== N-(1-Deoxy-1-fructosyl)leucine ==

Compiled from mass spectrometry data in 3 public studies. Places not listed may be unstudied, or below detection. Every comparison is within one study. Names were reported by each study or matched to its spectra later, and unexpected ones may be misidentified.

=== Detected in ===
- T cells (Homo sapiens)  1 study
- IMR-90 cells (Homo sapiens)  1 study
- fruit (Prunus armeniaca)  1 study